# Proteome of human CHLA-266 atypical teratoid/rhabdoid tumor cells treated with control siRNA [1-456 of 2740]

CHLA-266 is a cell line from an atypical teratoid/rhabdoid tumor, a SMARCB1-deficient embryonal brain cancer of young children. These cells were grown in serum-containing medium and transfected for 72 hours with a non-targeting control siRNA pool. They served as the reference for a KIF3A knockdown that disrupts primary cilia.

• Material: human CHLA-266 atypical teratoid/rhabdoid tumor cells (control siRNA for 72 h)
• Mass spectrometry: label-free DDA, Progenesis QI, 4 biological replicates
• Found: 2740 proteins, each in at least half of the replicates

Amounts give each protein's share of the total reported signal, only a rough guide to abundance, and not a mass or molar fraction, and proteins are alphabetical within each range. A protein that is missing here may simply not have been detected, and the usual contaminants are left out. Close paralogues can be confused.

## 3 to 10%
• ACTB
• TUBA1A
• VIM

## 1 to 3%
• EEF1A2
• EEF2
• GAPDH
• H2AC20
• H2BC21
• H4C1
• HSP90AA1
• HSPA5
• HSPA8
• HSPD1
• TUBB3

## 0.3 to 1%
• AHNAK
• ANXA2
• ATP5F1A
• ATP5F1B
• CFL1
• CKAP4
• CLTC
• EEF1A1
• ENO1
• FLNA
• GANAB
• HNRNPA1
• HNRNPA2B1
• HNRNPK
• HNRNPU
• HSP90AB1
• HSP90B1
• HSPA9
• LRPPRC
• MDH2
• NCL
• NES
• PDIA3
• PFN1
• PGK1
• PKM
• PPIA
• RACK1
• RPS27A
• RPS3
• SERPINH1
• TKT
• TPI1
• TUBB
• TUBB4A
• VCL
• YWHAZ

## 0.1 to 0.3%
• AASDHPPT
• ACTN1
• ACTN4
• ADSS2
• AHCY
• ALDOA
• APRT
• CALR
• CANX
• CCT2
• CCT3
• CCT4
• CCT6A
• CCT7
• CCT8
• CHCHD3
• CKB
• CRABP2
• CS
• DDOST
• DDX17
• DDX21
• DDX39A
• DDX3X
• DDX5
• DHX9
• DPYSL3
• DYNC1H1
• EEF1G
• EIF4A1
• EIF5A
• ENO2
• EPHX1
• EZR
• FASN
• FLOT1
• GDI2
• GOT2
• GSTP1
• H2BC18
• HADHA
• HNRNPA3
• HNRNPC
• HNRNPD
• HNRNPDL
• HNRNPH1
• HNRNPL
• HNRNPM
• HNRNPR
• HSPA1B
• HSPA4
• HSPE1
• ILF2
• LAMC1
• LDHB
• LMNB1
• MATR3
• MTHFD1
• MYH9
• MYOF
• NME2
• NPM1
• P4HB
• PABPC1
• PAICS
• PARK7
• PDIA4
• PDIA6
• PGAM1
• PGRMC1
• PHB1
• PHB2
• PPIB
• PRDX1
• PRDX3
• PRDX4
• PRKDC
• PTBP1
• RAB7A
• RAN
• RBBP7
• RDX
• RPL12
• RPL18
• RPL27
• RPL34
• RPL4
• RPL7A
• RPLP0
• RPN1
• RPS11
• RPS13
• RPS16
• RPS19
• RPS2
• RPS3A
• RPS8
• RPS9
• RPSA
• RUVBL2
• SFPQ
• SLC25A5
• SND1
• SRSF1
• TCP1
• TFRC
• TPM4
• TRIM28
• TUBA4A
• TUFM
• UBA1
• VCP
• VDAC1
• VDAC2
• WDR1
• XRCC6

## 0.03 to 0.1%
• ABCE1
• ACADM
• ACADVL
• ACAT1
• ACAT2
• ACLY
• ACO2
• ACP1
• ACTC1
• ACTR3
• ALDH18A1
• ALDOC
• ANXA5
• ANXA7
• APOE
• ARF4
• ARHGDIA
• ATIC
• ATP1A1
• ATP2A2
• ATP5F1C
• ATP5MG
• ATP5PO
• C1QBP
• CA4
• CACYBP
• CAD
• CALM3
• CAND1
• CAPN1
• CAPN2
• CAPNS1
• CAPZA1
• CAPZA2
• CAPZB
• CBR1
• CCT5
• CLIC1
• COPA
• COPB2
• COPG1
• CORO1B
• CORO1C
• CORO7
• CPNE3
• CSE1L
• CTNNA1
• CTSD
• CYB5B
• CYC1
• CYP51A1
• DARS1
• DBN1
• DDB1
• DHX15
• DLD
• ECHS1
• EEF1B2
• EEF1D
• EFTUD2
• EIF2S3
• EIF3A
• EIF3B
• EIF4A3
• EIF4H
• EIF6
• ELAVL1
• EPRS1
• ERP29
• ERP44
• ESYT1
• ETFA
• ETFB
• FARSB
• FBL
• FDXR
• FH
• FKBP4
• FLNB
• FUBP1
• FUS
• G3BP1
• GART
• GCN1
• GDI1
• GLUD1
• GPI
• GPM6A
• GRHPR
• H1-2
• H2AZ2
• HADHB
• HDLBP
• HEXB
• HNRNPA0
• HNRNPF
• HNRNPH3
• HSD17B10
• HSD17B4
• HSPA4L
• HSPH1
• HYOU1
• IARS1
• IARS2
• IDH1
• IDH2
• IGF2BP1
• IGF2BP2
• IGF2BP3
• IMMT
• IMPDH2
• INA
• IPO5
• IPO7
• IQGAP1
• IQGAP2
• ITGB1
• KHSRP
• KPNA2
• KPNB1
• LDLR
• LONP1
• LRRC59
• MACROH2A1
• MACROH2A2
• MAP2
• MAP4
• MAPRE1
• MARS1
• MCM6
• MCM7
• MDH1
• ME2
• MT-CO2
• MYH10
• MYL12B
• MYL6
• NACA
• NAP1L1
• NARS1
• NASP
• NDUFS1
• NOP56
• NPEPPS
• NUP210
• OAT
• OGDHL
• OLA1
• PA2G4
• PABPC4
• PARP1
• PCBP1
• PCNA
• PDHA1
• PEBP1
• PGD
• PGLS
• PHGDH
• PHIP
• PLD3
• PLEC
• PNPT1
• POR
• PPA1
• PPA2
• PPP1CA
• PPP2R1A
• PRDX2
• PRDX5
• PRDX6
• PRKCSH
• PRMT1
• PRPF19
• PRPF8
• PSMA1
• PSMA2
• PSMA4
• PSMA6
• PSMA7
• PSMB1
• PSMB5
• PSMC1
• PSMC2
• PSMC4
• PSMD1
• PSMD11
• PSMD13
• PSMD2
• PSMD3
• PSME1
• PSME2
• PSPC1
• PTGES3
• PTK7
• PYGB
• PYGL
• QKI
• RAB11B
• RAB1A
• RAB2A
• RAB33B
• RARS1
• RBMX
• RCC2
• RNH1
• RPL10A
• RPL11
• RPL13
• RPL14
• RPL15
• RPL17
• RPL18A
• RPL22
• RPL23
• RPL23A
• RPL24
• RPL27A
• RPL3
• RPL30
• RPL38
• RPL5
• RPL6
• RPL7
• RPL9
• RPN2
• RPS10
• RPS12
• RPS14
• RPS15A
• RPS18
• RPS20
• RPS23
• RPS25
• RPS4X
• RPS5
• RPS6
• RPS7
• RRBP1
• RRM1
• RSL1D1
• RUVBL1
• SAMHD1
• SEPTIN2
• SEPTIN7
• SEPTIN9
• SET
• SF3B3
• SHMT2
• SLC25A12
• SLC25A13
• SLC25A4
• SMARCA5
• SMS
• SNRNP200
• SNRPD1
• SNRPD2
• SOD1
• SPTAN1
• SPTBN1
• SRSF3
• SRSF7
• SRSF9
• SSB
• SSRP1
• ST13
• STIP1
• STMN1
• STOML2
• SUPT16H
• SYNCRIP
• TALDO1
• TJP1
• TLN1
• TMPO
• TNPO1
• TPR
• TRAP1
• TRMT11
• TXNDC5
• TXNL1
• UCHL1
• UQCRC1
• UQCRC2
• USP14
• VDAC3
• VPS35
• XRCC5
• YWHAB
• YWHAE

Beside actin, vimentin and core histones, the top of the list includes the neural-lineage proteins tubulin beta-3, elongation factor 1-alpha 2 and nestin. These point to a neuroepithelial or progenitor-like character for this line.